Title: Proteins co-immunoprecipitated with HA-tagged Aim11 from baker's yeast mitochondria

Aim11 is a mitochondrial inner membrane protein that, together with Iai11, Gep7 and Mtc3, forms the cohibitin complex, named for its genetic interaction with prohibitins. The complex is thought to help the TIM22 translocase insert SLC25-family metabolite carriers into the inner membrane. Mitochondria were isolated from yeast expressing HA-tagged Aim11, solubilised in the mild detergent digitonin and immunoprecipitated with an anti-HA antibody. Precipitates from cells carrying an empty vector served as the background control.

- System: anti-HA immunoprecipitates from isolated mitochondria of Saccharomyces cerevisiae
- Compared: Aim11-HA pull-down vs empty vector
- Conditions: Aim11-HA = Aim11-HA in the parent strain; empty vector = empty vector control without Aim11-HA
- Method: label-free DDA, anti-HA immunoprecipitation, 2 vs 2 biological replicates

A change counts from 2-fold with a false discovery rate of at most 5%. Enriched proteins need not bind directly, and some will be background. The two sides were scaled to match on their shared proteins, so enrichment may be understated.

Of 515 proteins compared, 92 were enriched.

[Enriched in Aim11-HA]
COX6 (Cytochrome c oxidase subunit 6, mitochondrial): 35x, 2/2 agree; ATP4 (ATP synthase subunit 4, mitochondrial): 19x, 2/2 agree; MIC60 (MICOS complex subunit MIC60): 18x, 2/2 agree; NDE1 (External NADH-ubiquinone oxidoreductase 1, mitochondrial): 18x, 2/2 agree; MRPS28 (Small ribosomal subunit protein uS15m): 15x, 2/2 agree; HSP60 (Heat shock protein 60, mitochondrial): 14x, 2/2 agree; SDH1 (Succinate dehydrogenase [ubiquinone] flavoprotein subunit, mitochondrial): 10x, 2/2 agree; ATP2 (ATP synthase subunit beta, mitochondrial): 10x, 2/2 agree; QCR7 (Cytochrome b-c1 complex subunit 7, mitochondrial): 10x, 2/2 agree; ATP1 (ATP synthase subunit alpha, mitochondrial): 9.3x, 2/2 agree; YHM2 (Citrate/oxoglutarate carrier protein): 8.7x, 2/2 agree; COR1 (Cytochrome b-c1 complex subunit 1, mitochondrial): 8.6x, 2/2 agree; ATP3 (ATP synthase subunit gamma, mitochondrial): 8.4x, 2/2 agree; YHR097C (Uncharacterized protein YHR097C): 8.3x, 2/2 agree; MIC10 (MICOS complex subunit MIC10): 7.8x, 2/2 agree; COX2 (Cytochrome c oxidase subunit 2): 7.8x, 2/2 agree; COX4 (Cytochrome c oxidase subunit 4, mitochondrial): 7.7x, 2/2 agree.
CYT1 (Cytochrome c1, heme protein, mitochondrial): 7.7x, 2/2 agree; MIR1 (Mitochondrial phosphate carrier protein): 7.6x, 2/2 agree; QCR2 (Cytochrome b-c1 complex subunit 2, mitochondrial): 7.3x, 2/2 agree; MRPL32 (Large ribosomal subunit protein bL32m): 7.1x, 2/2 agree; PET9 (ADP,ATP carrier protein 2): 6x, 2/2 agree; MIC19 (MICOS complex subunit MIC19): 5.7x, 2/2 agree; AAC1 (ADP,ATP carrier protein 1): 5.5x, 2/2 agree; SSC1 (Import motor subunit, mitochondrial): 4x, 2/2 agree; PHB1 (Prohibitin-1): 3.4x, 2/2 agree; CBP3 (Protein CBP3, mitochondrial): 3.1x, 2/2 agree; POX1 (Acyl-coenzyme A oxidase): 3x, 2/2 agree.

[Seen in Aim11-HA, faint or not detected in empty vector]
GEP7 (Genetic interactor of prohibitin 7, mitochondrial): 2/2 replicates; AIM11 (Altered inheritance of mitochondria protein 11): 2/2 replicates; YBL059W (Uncharacterized protein YBL059W): 2/2 replicates; ATP15 (ATP synthase subunit epsilon, mitochondrial): 2/2 replicates; MRPL39 (Large ribosomal subunit protein bL33m): 2/2 replicates; COX20 (Cytochrome c oxidase assembly protein COX20, mitochondrial): 2/2 replicates; MTC3 (Maintenance of telomere capping protein 3, mitochondrial): 2/2 replicates; COX1 (Cytochrome c oxidase subunit 1): 2/2 replicates; QCR8 (Cytochrome b-c1 complex subunit 8, mitochondrial): 2/2 replicates; QCR6 (Cytochrome b-c1 complex subunit 6, mitochondrial): 2/2 replicates; TIM50 (Mitochondrial import inner membrane translocase subunit TIM50): 2/2 replicates; RPS29B (Small ribosomal subunit protein uS14B): 2/2 replicates.
ATP7 (ATP synthase subunit d, mitochondrial): 2/2 replicates; NDI1 (Rotenone-insensitive NADH-ubiquinone oxidoreductase, mitochondrial): 2/2 replicates; SDH2 (Succinate dehydrogenase [ubiquinone] iron-sulfur subunit, mitochondrial): 2/2 replicates; ATP5 (ATP synthase subunit 5, mitochondrial): 2/2 replicates; MIA40 (Mitochondrial intermembrane space import and assembly protein 40): 2/2 replicates; MRPL20 (Large ribosomal subunit protein mL58): 2/2 replicates; FSF1 (Sideroflexin FSF1): 2/2 replicates; TIM11 (ATP synthase subunit e, mitochondrial): 2/2 replicates; GGC1 (Mitochondrial GTP/GDP carrier protein 1): 2/2 replicates; COX15 (Heme A synthase COX15): 2/2 replicates; HSP10 (10 kDa heat shock protein, mitochondrial): 2/2 replicates; COX5A (Cytochrome c oxidase subunit 5A, mitochondrial): 2/2 replicates.
MDH1 (Malate dehydrogenase, mitochondrial): 2/2 replicates; PEA2 (Protein PEA2): 2/2 replicates; MIC12 (MICOS complex subunit MIC12): 2/2 replicates; PSD1 (Phosphatidylserine decarboxylase proenzyme 1, mitochondrial): 2/2 replicates; RCF1 (Respiratory supercomplex factor 1, mitochondrial): 2/2 replicates; RIP1 (Cytochrome b-c1 complex subunit Rieske, mitochondrial): 2/2 replicates; ACO1 (Aconitate hydratase, mitochondrial): 2/2 replicates; LAT1 (Dihydrolipoyllysine-residue acetyltransferase component of pyruvate dehydrogenase complex, mitochondrial): 2/2 replicates; YLR363W-A (Uncharacterized protein YLR363W-A): 2/2 replicates; YME1 (Mitochondrial inner membrane i-AAA protease supercomplex subunit YME1): 2/2 replicates; COX13 (Cytochrome c oxidase subunit 13, mitochondrial): 2/2 replicates; ATP20 (ATP synthase subunit g, mitochondrial): 2/2 replicates.
CHS5 (Chitin biosynthesis protein CHS5): 2/2 replicates; MDM38 (Mitochondrial distribution and morphology protein 38): 2/2 replicates; QCR10 (Cytochrome b-c1 complex subunit 10, mitochondrial): 2/2 replicates; PAM17 (Presequence translocated-associated motor subunit PAM17, mitochondrial): 2/2 replicates; MGR1 (Mitochondrial inner membrane i-AAA protease supercomplex subunit MGR1): 2/2 replicates; YLR281C (Uncharacterized peptide chain release factor-like protein YLR281C, mitochondrial): 2/2 replicates; NUC1 (Mitochondrial nuclease): 2/2 replicates; COX5B (Cytochrome c oxidase subunit 5B, mitochondrial): 2/2 replicates; COX14 (Cytochrome c oxidase assembly protein COX14): 2/2 replicates; PDB1 (Pyruvate dehydrogenase E1 component subunit beta, mitochondrial): 2/2 replicates; MRPL40 (Large ribosomal subunit protein uL24m): 2/2 replicates; TIM23 (Mitochondrial import inner membrane translocase subunit TIM23): 2/2 replicates.
EFB1 (Elongation factor 1-beta): 2/2 replicates; SAS10 (Something about silencing protein 10): 2/2 replicates; SPG1 (Stationary phase gene 1 protein): 2/2 replicates; XDJ1 (DnaJ protein homolog XDJ1): 2/2 replicates; ATP25 (ATPase synthesis protein 25, mitochondrial): 2/2 replicates; AIM36 (Altered inheritance of mitochondria protein 36, mitochondrial): 2/2 replicates; RPS10A/RPS10B (Small ribosomal subunit protein eS10A): 2/2 replicates; TIM54 (Mitochondrial import inner membrane translocase subunit TIM54): 2/2 replicates; ALD4 (Potassium-activated aldehyde dehydrogenase, mitochondrial): 2/2 replicates; SSH4 (Protein SSH4): 2/2 replicates; ODC2 (Mitochondrial 2-oxodicarboxylate carrier 2): 2/2 replicates; DLD1 (D-lactate dehydrogenase [cytochrome] 1, mitochondrial): 2/2 replicates.
PDA1 (Pyruvate dehydrogenase E1 component subunit alpha, mitochondrial): 2/2 replicates; PET123 (Small ribosomal subunit protein mS26): 2/2 replicates; TMA16 (Translation machinery-associated protein 16): 2/2 replicates; YGR130C (Uncharacterized protein YGR130C): 2/2 replicates.

The cohibitin partners Gep7, Mtc3 and Iai11 (YBL059W) were detected only alongside the bait, as was the uncharacterized protein YGR130C. Also enriched are the prohibitin Phb1, the presequence translocase subunit Tim50 and several SLC25 carriers, namely the ADP/ATP carriers Aac1 and Pet9, the phosphate carrier Mir1 and Yhm2. Respiratory chain, ATP synthase and MICOS subunits are also strongly enriched, but abundant inner membrane complexes often co-purify in digitonin, so enrichment alone does not show direct binding.